Lipid composition of retina from non-diabetic db/m control mice (1 to 147 of 295)

Whole retinas were taken from db/m mice, the lean heterozygous littermate controls for the leptin-receptor-deficient db/db model of type 2 diabetes. Lipids were extracted and profiled by reversed-phase liquid chromatography–mass spectrometry in positive ion mode. The retina is studied because it is prone to diabetic microvascular damage.

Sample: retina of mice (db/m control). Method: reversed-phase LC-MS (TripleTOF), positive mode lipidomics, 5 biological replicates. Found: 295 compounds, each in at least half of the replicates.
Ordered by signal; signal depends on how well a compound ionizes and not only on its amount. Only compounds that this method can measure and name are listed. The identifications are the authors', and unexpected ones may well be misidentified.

PC 32:0
PE 40:6
PC 44:12
PE 36:3
PC 35:6 or PE 38:6
SM 34:1
PC 38:4
PE 44:12
PC 36:4
SM 36:1
PE 38:4
PC 36:2
PC 38:5
PE P-40:6
PC 40:7
PS 44:12
PE P-38:6
PE P-38:4
PE P-34:1
PS 36:1
PC 33:2
PE 40:7
PE P-36:4
PS 38:4
PC 38:3
PE 40:5 or PC 37:5
PE P-38:5
PC 36:0
LPC 16:0
PE 38:5
DG 38:4
PE P-40:5
PE 36:4
PE 36:1
SM 38:1
SM 36:2
LPC 18:0
PC 42:10
PC 31:0
LPC 20:3
PE 34:1 or PC 31:1
DG 36:4
LPC 22:6
PE P-40:4
PE 40:4
PC 38:7
TG 50:1
SM 34:0
LPE 22:6
PE P-38:3
PC 40:4
DG 38:6
PE 40:8
SM 40:1
PC 42:6
DG 40:6
PE P-36:5
SM 34:2
PC 42:8
PE 34:2
PC 38:1
LPC 18:1
PC 38:6
PS 40:4
PS 44:10
PE 36:2
TG 50:0
LPE 18:0
PC 32:2
TG 48:1
PS 38:5
TG 48:0
PE P-34:0
PC 41:6
TG 56:7
PE 36:5
TG 56:6
PE 42:8
DG 44:12
PC 34:3
PC 42:11
PC 36:6
DG 32:0
SM 38:2
PC 42:5
TG 46:0
DG 38:5
SM 40:2
TG 60:12
PE 39:6
TG 52:0
TG 46:1
PE 38:7
PC 42:7
PC 36:3
PC 40:6
PC 35:0
PE P-42:5
PE 42:7
PC 42:9
PC 37:4
PC 37:6
DG 34:0
PE P-34:2
DG 38:3
PC 35:2
SM 38:0
PC 24:6
PE P-32:0
PC 28:0
DG 36:1
DG 36:3
LPC 20:4
PC 37:1
PC 36:1
PC 32:1
SM 41:2
TG 56:5
SM 37:1
PE 38:2
LPE 20:4
PC 40:3
PC 34:4
PE 19:1
LPE 16:0
PS 36:4
SM 33:1
TG 44:1
PC 35:5
PE P-42:4
PC 37:2
PS 38:6
PE 32:0
SM 32:1
PE 32:1
PS 36:3
PS 44:11
PE 21:3
TG 49:2
DG 40:7
TG 49:1
LPC 19:0
TG 58:7
PC 32:3
TG 60:10
DG 34:2
PE 21:4

Dipalmitoyl-length PC 32:0 leads the list, and DHA-length species such as PE 40:6 are prominent. So are DHA-rich phospholipids with 44 carbons and 12 double bonds (PC 44:12, PE 44:12, PS 44:12), consistent with two 22:6 chains and characteristic of photoreceptor membranes. Plasmalogen PEs are also well represented.